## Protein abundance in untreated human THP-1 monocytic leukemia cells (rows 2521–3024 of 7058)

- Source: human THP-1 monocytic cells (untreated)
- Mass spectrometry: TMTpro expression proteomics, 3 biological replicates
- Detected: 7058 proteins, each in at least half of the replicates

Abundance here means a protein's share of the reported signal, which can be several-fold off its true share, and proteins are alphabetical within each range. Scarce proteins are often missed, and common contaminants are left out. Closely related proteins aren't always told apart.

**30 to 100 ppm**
gene	protein_id	protein
ABCD3	P28288	ATP-binding cassette sub-family D member 3
ACAD9	Q9H845	Complex I assembly factor ACAD9, mitochondrial
ACADSB	P45954	Short/branched chain specific acyl-CoA dehydrogenase, mitochondrial
ADI1	Q9BV57	Acireductone dioxygenase
ALAD	P13716	Delta-aminolevulinic acid dehydratase
ALG5	Q9Y673	Dolichyl-phosphate beta-glucosyltransferase
ARFIP1	P53367	Arfaptin-1
ATRX	P46100	Transcriptional regulator ATRX
AURKA	O14965	Aurora kinase A
BMP2K	Q9NSY1	BMP-2-inducible protein kinase
BRCC3	P46736	Lys-63-specific deubiquitinase BRCC36
BRD2	P25440	Bromodomain-containing protein 2
BRD3	Q15059	Bromodomain-containing protein 3
CASP3	P42574	Caspase-3
CBL	P22681	E3 ubiquitin-protein ligase CBL
CCDC43	Q96MW1	Coiled-coil domain-containing protein 43
CDCA2	Q69YH5	Cell division cycle-associated protein 2
CFAP298	P57076	Cilia- and flagella-associated protein 298
CHD8	Q9HCK8	Chromodomain-helicase-DNA-binding protein 8
CHMP1B	Q7LBR1	Charged multivesicular body protein 1b
CISD2	Q8N5K1	CDGSH iron-sulfur domain-containing protein 2
COL2A1	P02458	Collagen alpha-1(II) chain
COMMD10	Q9Y6G5	COMM domain-containing protein 10
COPS7B	Q9H9Q2	COP9 signalosome complex subunit 7b
CPPED1	Q9BRF8	Serine/threonine-protein phosphatase CPPED1
CPVL	Q9H3G5	Probable serine carboxypeptidase CPVL
CTSH	P09668	Pro-cathepsin H
DBR1	Q9UK59	Lariat debranching enzyme
DDX56	Q9NY93	Probable ATP-dependent RNA helicase DDX56
DERA	Q9Y315	Deoxyribose-phosphate aldolase
DHRS4	Q9BTZ2	Dehydrogenase/reductase SDR family member 4
DIABLO	Q9NR28	Diablo IAP-binding mitochondrial protein
DMAP1	Q9NPF5	DNA methyltransferase 1-associated protein 1
DNAJC11	Q9NVH1	DnaJ homolog subfamily C member 11
DNAJC13	O75165	DnaJ homolog subfamily C member 13
EIF1AD	Q8N9N8	Probable RNA-binding protein EIF1AD
EMC10	Q5UCC4	ER membrane protein complex subunit 10
EVL	Q9UI08	Ena/VASP-like protein
EXOC1	Q9NV70	Exocyst complex component 1
EXOC4	Q96A65	Exocyst complex component 4
F11	P03951	Coagulation factor XI
FAHD1	Q6P587	Oxaloacetate tautomerase FAHD1, mitochondrial
FAM3C	Q92520	Protein FAM3C
FAM76B	Q5HYJ3	Protein FAM76B
FDFT1	P37268	Squalene synthase
FGD3	Q5JSP0	FYVE, RhoGEF and PH domain-containing protein 3
FHOD1	Q9Y613	FH1/FH2 domain-containing protein 1
GNS	P15586	N-acetylglucosamine-6-sulfatase
GOLGA2	Q08379	Golgin subfamily A member 2
GPATCH8	Q9UKJ3	G patch domain-containing protein 8
HDDC2	Q7Z4H3	5'-deoxynucleotidase HDDC2
HDHD2	Q9H0R4	Haloacid dehalogenase-like hydrolase domain-containing protein 2
HK2	P52789	Hexokinase-2
HMGCL	P35914	Hydroxymethylglutaryl-CoA lyase, mitochondrial
HNRNPLL	Q8WVV9	Heterogeneous nuclear ribonucleoprotein L-like
HOMER3	Q9NSC5	Homer protein homolog 3
HOOK3	Q86VS8	Protein Hook homolog 3
HSD17B11	Q8NBQ5	Estradiol 17-beta-dehydrogenase 11
INTS9	Q9NV88	Integrator complex subunit 9
KCNAB2	Q13303	Voltage-gated potassium channel subunit beta-2
KIN	O60870	DNA/RNA-binding protein KIN17
KYNU	Q16719	Kynureninase
LIMD1	Q9UGP4	LIM domain-containing protein 1
LSM14A	Q8ND56	Protein LSM14 homolog A
MACROH2A2	Q9P0M6	Core histone macro-H2A.2
MAD1L1	Q9Y6D9	Mitotic spindle assembly checkpoint protein MAD1
MAD2L1	Q13257	Mitotic spindle assembly checkpoint protein MAD2A
MED1	Q15648	Mediator of RNA polymerase II transcription subunit 1
MIF4GD	A9UHW6	MIF4G domain-containing protein
MIX23	Q4VC31	Protein MIX23
MKLN1	Q9UL63	Muskelin
MORC3	Q14149	MORC family CW-type zinc finger protein 3
MPHOSPH6	Q99547	M-phase phosphoprotein 6
MRPL17	Q9NRX2	Large ribosomal subunit protein bL17m
MRPL42	Q9Y6G3	Large ribosomal subunit protein mL42
MRPL43	Q8N983	Large ribosomal subunit protein mL43
MRPL49	Q13405	Large ribosomal subunit protein mL49
MRPS2	Q9Y399	Small ribosomal subunit protein uS2m
MRPS5	P82675	Small ribosomal subunit protein uS5m
MRPS9	P82933	Small ribosomal subunit protein uS9m
MT1X	P80297	Metallothionein-1X
MYO10	Q9HD67	Unconventional myosin-X
MYO9B	Q13459	Unconventional myosin-IXb
NDUFAF4	Q9P032	NADH dehydrogenase [ubiquinone] 1 alpha subcomplex assembly factor 4
NFS1	Q9Y697	Cysteine desulfurase
NIPSNAP3A	Q9UFN0	Protein NipSnap homolog 3A
NOL10	Q9BSC4	Nucleolar protein 10
NOL8	Q76FK4	Nucleolar protein 8
NSD2	O96028	Histone-lysine N-methyltransferase NSD2
NSD3	Q9BZ95	Histone-lysine N-methyltransferase NSD3
NUP35	Q8NFH5	Nucleoporin NUP35
ORC2	Q13416	Origin recognition complex subunit 2
OSBPL9	Q96SU4	Oxysterol-binding protein-related protein 9
PAIP2	Q9BPZ3	Polyadenylate-binding protein-interacting protein 2
PALS2	Q9NZW5	Protein PALS2
PCCB	P05166	Propionyl-CoA carboxylase beta chain, mitochondrial
PCK2	Q16822	Phosphoenolpyruvate carboxykinase [GTP], mitochondrial
PHACTR2	O75167	Phosphatase and actin regulator 2
PNISR	Q8TF01	Arginine/serine-rich protein PNISR
PNPO	Q9NVS9	Pyridoxine-5'-phosphate oxidase
PPAT	Q06203	Amidophosphoribosyltransferase
PPP1R21	Q6ZMI0	Protein phosphatase 1 regulatory subunit 21
PPP2R1B	P30154	Serine/threonine-protein phosphatase 2A 65 kDa regulatory subunit A beta isoform
PRIM1	P49642	DNA primase small subunit
PRIM2	P49643	DNA primase large subunit
PWP1	Q13610	Periodic tryptophan protein 1 homolog
QTRT1	Q9BXR0	Queuine tRNA-ribosyltransferase catalytic subunit 1
RANBP10	Q6VN20	Ran-binding protein 10
RBM19	Q9Y4C8	Probable RNA-binding protein 19
RCC1L	Q96I51	RCC1-like G exchanging factor-like protein
REL	Q04864	Proto-oncogene c-Rel
RPUSD2	Q8IZ73	Pseudouridylate synthase RPUSD2
SEC24D	O94855	Protein transport protein Sec24D
SF3B6	Q9Y3B4	Splicing factor 3B subunit 6
SLC25A22	Q9H936	Mitochondrial glutamate carrier 1
SLMAP	Q14BN4	Sarcolemmal membrane-associated protein
SNRNP27	Q8WVK2	U4/U6.U5 small nuclear ribonucleoprotein 27 kDa protein
SP110	Q9HB58	Sp110 nuclear body protein
SPAG1	Q07617	Sperm-associated antigen 1
SRF	P11831	Serum response factor
STX18	Q9P2W9	Syntaxin-18
SUMO2	P61956	Small ubiquitin-related modifier 2
SUN2	Q9UH99	SUN domain-containing protein 2
TAB1	Q15750	TGF-beta-activated kinase 1 and MAP3K7-binding protein 1
TAPBP	O15533	Tapasin
TBC1D10B	Q4KMP7	TBC1 domain family member 10B
TBC1D5	Q92609	TBC1 domain family member 5
TKFC	Q3LXA3	Triokinase/FMN cyclase
TMCO1	Q9UM00	Calcium load-activated calcium channel
TMEM214	Q6NUQ4	Transmembrane protein 214
TNKS1BP1	Q9C0C2	182 kDa tankyrase-1-binding protein
TOMM20	Q15388	Mitochondrial import receptor subunit TOM20 homolog
TRAF2	Q12933	TNF receptor-associated factor 2
TRAPPC2L	Q9UL33	Trafficking protein particle complex subunit 2-like protein
TRIM33	Q9UPN9	E3 ubiquitin-protein ligase TRIM33
TUBGCP3	Q96CW5	Gamma-tubulin complex component 3
UBA7	P41226	Ubiquitin-like modifier-activating enzyme 7
UPF3B	Q9BZI7	Regulator of nonsense transcripts 3B
UTP11	Q9Y3A2	Probable U3 small nucleolar RNA-associated protein 11
UTP18	Q9Y5J1	U3 small nucleolar RNA-associated protein 18 homolog
VPS33B	Q9H267	Vacuolar protein sorting-associated protein 33B
WAS	P42768	Actin nucleation-promoting factor WAS
WASH2P	Q6VEQ5	WAS protein family homolog 2
WDR26	Q9H7D7	WD repeat-containing protein 26
WDR74	Q6RFH5	WD repeat-containing protein 74
ZC3HC1	Q86WB0	Zinc finger C3HC-type protein 1
ZNF644	Q9H582	Zinc finger protein 644

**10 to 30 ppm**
gene_name	accession	protein
AACS	Q86V21	Acetoacetyl-CoA synthetase
AAR2	Q9Y312	Protein AAR2 homolog
AARSD1	Q9BTE6	Alanyl-tRNA editing protein Aarsd1
AASDHPPT	Q9NRN7	L-aminoadipate-semialdehyde dehydrogenase-phosphopantetheinyl transferase
ACOT8	O14734	Acyl-coenzyme A thioesterase 8
ACOT9	Q9Y305	Acyl-coenzyme A thioesterase 9, mitochondrial
ADAM17	P78536	Disintegrin and metalloproteinase domain-containing protein 17
ADD1	P35611	Alpha-adducin
AFTPH	Q6ULP2	Aftiphilin
AKAP9	Q99996	A-kinase anchor protein 9
ALDH4A1	P30038	Delta-1-pyrroline-5-carboxylate dehydrogenase, mitochondrial
AP2A2	O94973	AP-2 complex subunit alpha-2
APAF1	O14727	Apoptotic protease-activating factor 1
APP	P05067	Amyloid-beta precursor protein
ARF4	P18085	ADP-ribosylation factor 4
ARHGAP35	Q9NRY4	Rho GTPase-activating protein 35
ARHGEF18	Q6ZSZ5	Rho guanine nucleotide exchange factor 18
ARL6IP4	Q66PJ3	ADP-ribosylation factor-like protein 6-interacting protein 4
ARMC8	Q8IUR7	Armadillo repeat-containing protein 8
ARRB1	P49407	Beta-arrestin-1
ASL	P04424	Argininosuccinate lyase
ATF2	P15336	Cyclic AMP-dependent transcription factor ATF-2
ATG7	O95352	Ubiquitin-like modifier-activating enzyme ATG7
ATP5MF	P56134	ATP synthase F(0) complex subunit f, mitochondrial
AZU1	P20160	Azurocidin
BABAM2	Q9NXR7	BRISC and BRCA1-A complex member 2
BAG3	O95817	BAG family molecular chaperone regulator 3
BAZ2A	Q9UIF9	Bromodomain adjacent to zinc finger domain protein 2A
BCAP29	Q9UHQ4	B-cell receptor-associated protein 29
BCAT2	O15382	Branched-chain-amino-acid aminotransferase, mitochondrial
BECN1	Q14457	Beclin-1
BIN1	O00499	Myc box-dependent-interacting protein 1
BIRC6	Q9NR09	Dual E2 ubiquitin-conjugating enzyme/E3 ubiquitin-protein ligase BIRC6
BLM	P54132	RecQ-like DNA helicase BLM
BRD7	Q9NPI1	Bromodomain-containing protein 7
CAAP1	Q9H8G2	Caspase activity and apoptosis inhibitor 1
CAPZA2	P47755	F-actin-capping protein subunit alpha-2
CASP6	P55212	Caspase-6
CC2D1B	Q5T0F9	Coiled-coil and C2 domain-containing protein 1B
CCDC13	Q8IYE1	Coiled-coil domain-containing protein 13
CCDC137	Q6PK04	Coiled-coil domain-containing protein 137
CCDC167	Q9P0B6	Coiled-coil domain-containing protein 167
CCDC22	O60826	Coiled-coil domain-containing protein 22
CCDC9	Q9Y3X0	Coiled-coil domain-containing protein 9
CDC16	Q13042	Cell division cycle protein 16 homolog
CDC23	Q9UJX2	Cell division cycle protein 23 homolog
CDK5RAP2	Q96SN8	CDK5 regulatory subunit-associated protein 2
CDK9	P50750	Cyclin-dependent kinase 9
CEP43	O95684	Centrosomal protein 43
CERT1	Q9Y5P4	Ceramide transfer protein
CHD1	O14646	Chromodomain-helicase-DNA-binding protein 1
CHEK2	O96017	Serine/threonine-protein kinase Chk2
CHID1	Q9BWS9	Chitinase domain-containing protein 1
CHMP2B	Q9UQN3	Charged multivesicular body protein 2b
CHMP7	Q8WUX9	Charged multivesicular body protein 7
CNOT3	O75175	CCR4-NOT transcription complex subunit 3
CNPY2	Q9Y2B0	Protein canopy homolog 2
COL5A1	P20908	Collagen alpha-1(V) chain
COL6A1	P12109	Collagen alpha-1(VI) chain
COPG2	Q9UBF2	Coatomer subunit gamma-2
COX6B1	P14854	Cytochrome c oxidase subunit 6B1
CPD	O75976	Carboxypeptidase D
CPNE2	Q96FN4	Copine-2
CPSF4	O95639	Cleavage and polyadenylation specificity factor subunit 4
CST3	P01034	Cystatin-C
CTR9	Q6PD62	RNA polymerase-associated protein CTR9 homolog
DACH1	Q9UI36	Dachshund homolog 1
DAP3	P51398	Small ribosomal subunit protein mS29
DBT	P11182	Lipoamide acyltransferase component of branched-chain alpha-keto acid dehydrogenase complex, mitochondrial
DCAF1	Q9Y4B6	DDB1- and CUL4-associated factor 1
DCTN4	Q9UJW0	Dynactin subunit 4
DDAH2	O95865	Putative hydrolase DDAH2
DENND4A	Q7Z401	C-myc promoter-binding protein
DERPC	P0CG12	Decreased expression in renal and prostate cancer protein
DHX16	O60231	Pre-mRNA-splicing factor ATP-dependent RNA helicase DHX16
DHX8	Q14562	ATP-dependent RNA helicase DHX8
DIMT1	Q9UNQ2	Dimethyladenosine transferase
DIS3L2	Q8IYB7	DIS3-like exonuclease 2
DNAJA4	Q8WW22	DnaJ homolog subfamily A member 4
DNAJB12	Q9NXW2	DnaJ homolog subfamily B member 12
DNAJC10	Q8IXB1	DnaJ homolog subfamily C member 10
DPP9	Q86TI2	Dipeptidyl peptidase 9
DR1	Q01658	Protein Dr1
DRAP1	Q14919	Dr1-associated corepressor
DSP	P15924	Desmoplakin
DTX3L	Q8TDB6	E3 ubiquitin-protein ligase DTX3L
ECM1	Q16610	Extracellular matrix protein 1
EEF1E1	O43324	Eukaryotic translation elongation factor 1 epsilon-1
EHBP1L1	Q8N3D4	EH domain-binding protein 1-like protein 1
EHHADH	Q08426	Peroxisomal bifunctional enzyme
EIF4G3	O43432	Eukaryotic translation initiation factor 4 gamma 3
EMC4	Q5J8M3	ER membrane protein complex subunit 4
EPS15L1	Q9UBC2	Epidermal growth factor receptor substrate 15-like 1
ERAL1	O75616	GTPase Era, mitochondrial
ERBIN	Q96RT1	Erbin
ERCC5	P28715	DNA excision repair protein ERCC-5
ERO1A	Q96HE7	ERO1-like protein alpha
EXOSC1	Q9Y3B2	Exosome complex component CSL4
EXOSC2	Q13868	Exosome complex component RRP4
EXOSC4	Q9NPD3	Exosome complex component RRP41
EXOSC9	Q06265	Exosome complex component RRP45
FAF2	Q96CS3	FAS-associated factor 2
FAHD2A	Q96GK7	Oxaloacetate tautomerase FAHD2A, mitochondrial
FBP1	P09467	Fructose-1,6-bisphosphatase 1
FMNL1	O95466	Formin-like protein 1
FN1	P02751	Fibronectin
FTO	Q9C0B1	Alpha-ketoglutarate-dependent dioxygenase FTO
GALNT2	Q10471	Polypeptide N-acetylgalactosaminyltransferase 2
GAMT	Q14353	Guanidinoacetate N-methyltransferase
GAR1	Q9NY12	H/ACA ribonucleoprotein complex subunit 1
GDI1	P31150	Rab GDP dissociation inhibitor alpha
GET3	O43681	ATPase GET3
GINS1	Q14691	DNA replication complex GINS protein PSF1
GIT1	Q9Y2X7	ARF GTPase-activating protein GIT1
GLB1	P16278	Beta-galactosidase
GLIPR2	Q9H4G4	Golgi-associated plant pathogenesis-related protein 1
GLMN	Q92990	Glomulin
GLRX	P35754	Glutaredoxin-1
GMPPB	Q9Y5P6	Mannose-1-phosphate guanylyltransferase catalytic subunit beta
GNAQ	P50148	Guanine nucleotide-binding protein G(q) subunit alpha
GOLM2	Q6P4E1	Protein GOLM2
GPATCH11	Q8N954	G patch domain-containing protein 11
GPRIN1	Q7Z2K8	G protein-regulated inducer of neurite outgrowth 1
GPX7	Q96SL4	Glutathione peroxidase 7
GTF2E1	P29083	General transcription factor IIE subunit 1
GTF3C5	Q9Y5Q8	General transcription factor 3C polypeptide 5
HAUS8	Q9BT25	HAUS augmin-like complex subunit 8
HIP1	O00291	Huntingtin-interacting protein 1
HLA-A	P04439	HLA class I histocompatibility antigen, A alpha chain
HLA-B	P01889	HLA class I histocompatibility antigen, B alpha chain
HPF1	Q9NWY4	Histone PARylation factor 1
HTATIP2	Q9BUP3	Protein HTATIP2
HTT	P42858	Huntingtin
IAH1	Q2TAA2	Isoamyl acetate-hydrolyzing esterase 1 homolog
IFT25	Q9Y547	Intraflagellar transport protein 25 homolog
IGFBP2	P18065	Insulin-like growth factor-binding protein 2
IKBIP	Q70UQ0	Inhibitor of nuclear factor kappa-B kinase-interacting protein
IKBKB	O14920	Inhibitor of nuclear factor kappa-B kinase subunit beta
INF2	Q27J81	Inverted formin-2
ISOC1	Q96CN7	Isochorismatase domain-containing protein 1
ITGA5	P08648	Integrin alpha-5
ITSN2	Q9NZM3	Intersectin-2
KAT7	O95251	Histone acetyltransferase KAT7
KBTBD11	O94819	Kelch repeat and BTB domain-containing protein 11
KDM3A	Q9Y4C1	Lysine-specific demethylase 3A
KEAP1	Q14145	Kelch-like ECH-associated protein 1
KGD4	P82909	Alpha-ketoglutarate dehydrogenase component 4
KIF20B	Q96Q89	Kinesin-like protein KIF20B
KIF22	Q14807	Kinesin-like protein KIF22
KLC2	Q9H0B6	Kinesin light chain 2
KLKB1	P03952	Plasma kallikrein
KNTC1	P50748	Kinetochore-associated protein 1
KYAT3	Q6YP21	Kynurenine--oxoglutarate transaminase 3
LEMD2	Q8NC56	LEM domain-containing protein 2
LIMD2	Q9BT23	LIM domain-containing protein 2
LIN7A	O14910	Protein lin-7 homolog A
LRCH4	O75427	Leucine-rich repeat and calponin homology domain-containing protein 4
LRIF1	Q5T3J3	Ligand-dependent nuclear receptor-interacting factor 1
LRRC40	Q9H9A6	Leucine-rich repeat-containing protein 40
LRRC57	Q8N9N7	Leucine-rich repeat-containing protein 57
LZTFL1	Q9NQ48	Leucine zipper transcription factor-like protein 1
MAP3K20	Q9NYL2	Mitogen-activated protein kinase kinase kinase 20
MAP7D3	Q8IWC1	MAP7 domain-containing protein 3
MMAB	Q96EY8	Corrinoid adenosyltransferase MMAB
MMGT1	Q8N4V1	ER membrane protein complex subunit 5
MMP14	P50281	Matrix metalloproteinase-14
MOB4	Q9Y3A3	MOB-like protein phocein
MORF4L2	Q15014	Mortality factor 4-like protein 2
MRPL24	Q96A35	Large ribosomal subunit protein uL24m
MRPL34	Q9BQ48	Large ribosomal subunit protein bL34m
MRPL41	Q8IXM3	Large ribosomal subunit protein mL41
MRPL48	Q96GC5	Large ribosomal subunit protein mL48
MRPL53	Q96EL3	Large ribosomal subunit protein mL53
MRPS25	P82663	Small ribosomal subunit protein mS25
MRPS26	Q9BYN8	Small ribosomal subunit protein mS26
MRPS30	Q9NP92	Large ribosomal subunit protein mL65
MSH3	P20585	DNA mismatch repair protein Msh3
MTG1	Q9BT17	Mitochondrial ribosome-associated GTPase 1
MYO6	Q9UM54	Unconventional myosin-VI
NAA25	Q14CX7	N-alpha-acetyltransferase 25, NatB auxiliary subunit
NAGA	P17050	Alpha-N-acetylgalactosaminidase
NCAPD3	P42695	Condensin-2 complex subunit D3
NCK1	P16333	SH2/SH3 adapter protein NCK1
NDUFA12	Q9UI09	NADH dehydrogenase [ubiquinone] 1 alpha subcomplex subunit 12
NDUFA3	O95167	NADH dehydrogenase [ubiquinone] 1 alpha subcomplex subunit 3
NDUFB4	O95168	NADH dehydrogenase [ubiquinone] 1 beta subcomplex subunit 4
NDUFB7	P17568	NADH dehydrogenase [ubiquinone] 1 beta subcomplex subunit 7
NDUFC2	O95298	NADH dehydrogenase [ubiquinone] 1 subunit C2
NDUFS5	O43920	NADH dehydrogenase [ubiquinone] iron-sulfur protein 5
NDUFS8	O00217	NADH dehydrogenase [ubiquinone] iron-sulfur protein 8, mitochondrial
NDUFV3	P56181	NADH dehydrogenase [ubiquinone] flavoprotein 3, mitochondrial
NFX1	Q12986	Transcriptional repressor NF-X1
NIP7	Q9Y221	60S ribosome subunit biogenesis protein NIP7 homolog
NIT1	Q86X76	Deaminated glutathione amidase
NOC2L	Q9Y3T9	Nucleolar complex protein 2 homolog
NOM1	Q5C9Z4	Nucleolar MIF4G domain-containing protein 1
NRGN	Q92686	Neurogranin
NUDT1	P36639	Oxidized purine nucleoside triphosphate hydrolase
NUDT9	Q9BW91	ADP-ribose pyrophosphatase, mitochondrial
NUP58	Q9BVL2	Nucleoporin p58/p45
OMD	Q99983	Osteomodulin
OTUD4	Q01804	OTU domain-containing protein 4
OXA1L	Q15070	Mitochondrial inner membrane protein OXA1L
OXSR1	O95747	Serine/threonine-protein kinase OSR1
PALD1	Q9ULE6	Paladin
PAPSS2	O95340	Bifunctional 3'-phosphoadenosine 5'-phosphosulfate synthase 2
PARP9	Q8IXQ6	Protein mono-ADP-ribosyltransferase PARP9
PATL1	Q86TB9	Protein PAT1 homolog 1
PBXIP1	Q96AQ6	Pre-B-cell leukemia transcription factor-interacting protein 1
PCCA	P05165	Propionyl-CoA carboxylase alpha chain, mitochondrial
PDPR	Q8NCN5	Pyruvate dehydrogenase phosphatase regulatory subunit, mitochondrial
PHF10	Q8WUB8	PHD finger protein 10
PICALM	Q13492	Phosphatidylinositol-binding clathrin assembly protein
PIN4	Q9Y237	Peptidyl-prolyl cis-trans isomerase NIMA-interacting 4
PINX1	Q96BK5	PIN2/TERF1-interacting telomerase inhibitor 1
PIP4K2C	Q8TBX8	Phosphatidylinositol 5-phosphate 4-kinase type-2 gamma
PIR	O00625	Pirin
PKMYT1	Q99640	Membrane-associated tyrosine- and threonine-specific cdc2-inhibitory kinase
PLEKHO2	Q8TD55	Pleckstrin homology domain-containing family O member 2
PLOD1	Q02809	Procollagen-lysine,2-oxoglutarate 5-dioxygenase 1
PLPPR3	Q6T4P5	Phospholipid phosphatase-related protein type 3
POLR1G	O15446	DNA-directed RNA polymerase I subunit RPA34
POLR2C	P19387	DNA-directed RNA polymerase II subunit RPB3
POLR2H	P52434	DNA-directed RNA polymerases I, II, and III subunit RPABC3
PPFIA1	Q13136	Liprin-alpha-1
PPFIBP1	Q86W92	Liprin-beta-1
PPHLN1	Q8NEY8	Periphilin-1
PPM1B	O75688	Protein phosphatase 1B
PPP1CC	P36873	Serine/threonine-protein phosphatase PP1-gamma catalytic subunit
PPP1R3D	O95685	Protein phosphatase 1 regulatory subunit 3D
PPP4C	P60510	Serine/threonine-protein phosphatase 4 catalytic subunit
PPP6R3	Q5H9R7	Serine/threonine-protein phosphatase 6 regulatory subunit 3
PRKAA1	Q13131	5'-AMP-activated protein kinase catalytic subunit alpha-1
PRKCA	P17252	Protein kinase C alpha type
PRPSAP1	Q14558	Phosphoribosyl pyrophosphate synthase-associated protein 1
PRTN3	P24158	Myeloblastin
PSPH	P78330	Phosphoserine phosphatase
PTBP3	O95758	Polypyrimidine tract-binding protein 3
PTPN23	Q9H3S7	Tyrosine-protein phosphatase non-receptor type 23
PTRH2	Q9Y3E5	Peptidyl-tRNA hydrolase 2, mitochondrial
QNG1	Q5T6V5	Queuosine 5'-phosphate N-glycosylase/hydrolase
RAB13	P51153	Ras-related protein Rab-13
RABEP1	Q15276	Rab GTPase-binding effector protein 1
RAD1	O60671	Cell cycle checkpoint protein RAD1
RAD18	Q9NS91	E3 ubiquitin-protein ligase RAD18
RAF1	P04049	RAF proto-oncogene serine/threonine-protein kinase
RALBP1	Q15311	RalA-binding protein 1
RASGRP2	Q7LDG7	RAS guanyl-releasing protein 2
RBBP5	Q15291	Retinoblastoma-binding protein 5
RBM42	Q9BTD8	RNA-binding protein 42
RECQL4	O94761	ATP-dependent DNA helicase Q4
REXO4	Q9GZR2	RNA exonuclease 4
RLIG1	Q8N999	RNA ligase 1
RMDN3	Q96TC7	Regulator of microtubule dynamics protein 3
RNASEH2C	Q8TDP1	Ribonuclease H2 subunit C
RNF214	Q8ND24	RING finger protein 214
RNF31	Q96EP0	E3 ubiquitin-protein ligase RNF31
ROBO1	Q9Y6N7	Roundabout homolog 1
RPRD1A	Q96P16	Regulation of nuclear pre-mRNA domain-containing protein 1A
RSBN1L	Q6PCB5	Lysine-specific demethylase RSBN1L
RSF1	Q96T23	Remodeling and spacing factor 1
RSRC2	Q7L4I2	Arginine/serine-rich coiled-coil protein 2
RYBP	Q8N488	RING1 and YY1-binding protein
S100A9	P06702	Protein S100-A9
SAMM50	Q9Y512	Sorting and assembly machinery component 50 homolog
SAP30	O75446	Histone deacetylase complex subunit SAP30
SBNO1	A3KN83	Protein strawberry notch homolog 1
SCAMP1	O15126	Secretory carrier-associated membrane protein 1
SDAD1	Q9NVU7	Protein SDA1 homolog
SDC2	P34741	Syndecan-2
SEC11A	P67812	Signal peptidase complex catalytic subunit SEC11A
SFXN3	Q9BWM7	Sideroflexin-3
SHMT1	P34896	Serine hydroxymethyltransferase, cytosolic
SIL1	Q9H173	Nucleotide exchange factor SIL1
SKIC3	Q6PGP7	Superkiller complex protein 3
SLC16A1	P53985	Monocarboxylate transporter 1
SLC16A3	O15427	Monocarboxylate transporter 4
SLC19A1	P41440	Reduced folate transporter
SLC25A10	Q9UBX3	Mitochondrial dicarboxylate carrier
SLC25A11	Q02978	Mitochondrial 2-oxoglutarate/malate carrier protein
SLC2A5	P22732	Solute carrier family 2, facilitated glucose transporter member 5
SMAD2	Q15796	Mothers against decapentaplegic homolog 2
SMAD4	Q13485	Mothers against decapentaplegic homolog 4
SNX27	Q96L92	Sorting nexin-27
SPAG5	Q96R06	Sperm-associated antigen 5
SPAST	Q9UBP0	Spastin
SPEN	Q96T58	Msx2-interacting protein
SREK1	Q8WXA9	Splicing regulatory glutamine/lysine-rich protein 1
STAM	Q92783	Signal transducing adapter molecule 1
STAMBP	O95630	STAM-binding protein
STRBP	Q96SI9	Spermatid perinuclear RNA-binding protein
STRN3	Q13033	Striatin-3
STX17	P56962	Syntaxin-17
SYNE3	Q6ZMZ3	Nesprin-3
TADA3	O75528	Transcriptional adapter 3
TARS2	Q9BW92	Threonine--tRNA ligase, mitochondrial
TBC1D1	Q86TI0	TBC1 domain family member 1
TBC1D9B	Q66K14	TBC1 domain family member 9B
TBK1	Q9UHD2	Serine/threonine-protein kinase TBK1
TCF25	Q9BQ70	Ribosome quality control complex subunit TCF25
TERF2IP	Q9NYB0	Telomeric repeat-binding factor 2-interacting protein 1
TFIP11	Q9UBB9	Tuftelin-interacting protein 11
THOC6	Q86W42	THO complex subunit 6
TIA1	P31483	Cytotoxic granule associated RNA binding protein TIA1
TMED8	Q6PL24	Protein TMED8
TMEM30A	Q9NV96	Cell cycle control protein 50A
TNFAIP8	O95379	Tumor necrosis factor alpha-induced protein 8
TNRC6B	Q9UPQ9	Trinucleotide repeat-containing gene 6B protein
TOM1	O60784	Target of Myb1 membrane trafficking protein
TP53RK	Q96S44	EKC/KEOPS complex subunit TP53RK
TPK1	Q9H3S4	Thiamine pyrophosphokinase 1
TRAPPC8	Q9Y2L5	Trafficking protein particle complex subunit 8
TRIP10	Q15642	Cdc42-interacting protein 4
TRIT1	Q9H3H1	tRNA dimethylallyltransferase
TRMT6	Q9UJA5	tRNA (adenine(58)-N(1))-methyltransferase non-catalytic subunit TRM6
TSC2	P49815	Tuberin
TTC9C	Q8N5M4	Tetratricopeptide repeat protein 9C
TTN	Q8WZ42	Titin
TXN2	Q99757	Thioredoxin, mitochondrial
TYMS	P04818	Thymidylate synthase
TYROBP	O43914	TYRO protein tyrosine kinase-binding protein
UAP1	Q16222	UDP-N-acetylhexosamine pyrophosphorylase
UBN1	Q9NPG3	Ubinuclein-1
UBQLN1	Q9UMX0	Ubiquilin-1
UBXN4	Q92575	UBX domain-containing protein 4
USP11	P51784	Ubiquitin carboxyl-terminal hydrolase 11
USP13	Q92995	Ubiquitin carboxyl-terminal hydrolase 13
USP16	Q9Y5T5	Ubiquitin carboxyl-terminal hydrolase 16
UTP20	O75691	Small subunit processome component 20 homolog
UTP3	Q9NQZ2	Something about silencing protein 10
UTP4	Q969X6	U3 small nucleolar RNA-associated protein 4 homolog
UTP6	Q9NYH9	U3 small nucleolar RNA-associated protein 6 homolog
VAV1	P15498	Proto-oncogene vav
VNN1	O95497	Pantetheinase
WASHC2A	Q641Q2	WASH complex subunit 2A
WDFY4	Q6ZS81	WD repeat- and FYVE domain-containing protein 4
WDR37	Q9Y2I8	WD repeat-containing protein 37
WDR4	P57081	tRNA (guanine-N(7)-)-methyltransferase non-catalytic subunit WDR4
WDR46	O15213	WD repeat-containing protein 46
XPNPEP3	Q9NQH7	Xaa-Pro aminopeptidase 3
XPOT	O43592	Exportin-T
XRN1	Q8IZH2	5'-3' exoribonuclease 1
YES1	P07947	Tyrosine-protein kinase Yes
YJU2	Q9BW85	Splicing factor YJU2
YKT6	O15498	Synaptobrevin homolog YKT6
ZC3H7A	Q8IWR0	Zinc finger CCCH domain-containing protein 7A
ZC3H7B	Q9UGR2	Zinc finger CCCH domain-containing protein 7B
ZCCHC8	Q6NZY4	Zinc finger CCHC domain-containing protein 8
ZFAND2B	Q8WV99	AN1-type zinc finger protein 2B
ZNF106	Q9H2Y7	Zinc finger protein 106
ZNF148	Q9UQR1	Zinc finger protein 148
ZNF516	Q92618	Zinc finger protein 516
ZNF684	Q5T5D7	Zinc finger protein 684
ZNF787	Q6DD87	Zinc finger protein 787
ZNF830	Q96NB3	Zinc finger protein 830
ZNF845	Q96IR2	Zinc finger protein 845
ZWINT	O95229	Outer kinetochore KNL1 complex subunit ZWINT